FTN_1438 Bifunctional protein: 3-hydroxacyl-CoA dehydrogenase/acyl-CoA-binding protein in Francisella tularensis [A0Q7U1]

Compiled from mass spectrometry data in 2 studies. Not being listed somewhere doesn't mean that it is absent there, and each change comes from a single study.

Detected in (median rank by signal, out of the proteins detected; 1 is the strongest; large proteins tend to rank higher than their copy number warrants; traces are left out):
- cultured cells; #170 of 1300 (1 study)

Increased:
- lpxD1 null mutant vs wild type, both at 18 °C — membrane-enriched fraction of Francisella tularensis subsp. novicida U112 cultures — 2.2× (n=3)
- lpxD1 null mutant vs wild type, both at 21 °C — membrane-enriched fraction of Francisella tularensis subsp. novicida U112 cultures — 6.7× (n=3)
- lpxD1 null mutant vs wild type, both at 25 °C — membrane-enriched fraction of Francisella tularensis subsp. novicida U112 cultures — 3.2× (n=3)

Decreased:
- lpxL null mutant vs wild type, both at 21 °C — membrane-enriched fraction of Francisella tularensis subsp. novicida U112 cultures — 2.8× (n=3)